GOSR1 Golgi SNAP receptor complex member 1 in Sus scrofa [A0A5G2QUU8]

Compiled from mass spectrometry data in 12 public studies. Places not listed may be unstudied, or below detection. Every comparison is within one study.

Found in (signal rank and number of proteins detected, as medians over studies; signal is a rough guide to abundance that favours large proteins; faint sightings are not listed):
* oocytes [no. 560 of 1700 (1 study)]
* stomach pylorus [no. 1700 of 3000 (1 study)]
* anterior pituitary cells [no. 2500 of 6400 (1 study)]
* granulosa cells [no. 2000 of 4300 (1 study)]
* pituitary gland [no. 2500 of 6400 (1 study)]
* cecum [no. 2000 of 3500 (1 study)]
* pancreas [no. 2700 of 6500 (2 studies, 2600 to 2800)]
* pancreatic ductal organoids [no. 3300 of 8300 (1 study)]
* duodenum [no. 2200 of 3500 (1 study)]
* lung [no. 3100 of 6100 (1 study)]
* liver [no. 3400 of 5600 (1 study)]
* left ventricle [no. 3200 of 5000 (1 study)]
* left atrium [no. 3400 of 5200 (1 study)]

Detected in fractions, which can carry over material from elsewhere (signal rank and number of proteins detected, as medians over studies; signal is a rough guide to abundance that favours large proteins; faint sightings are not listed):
* gastric parietal cells, stimulation-associated vesicles [no. 570 of 2400 (1 study)]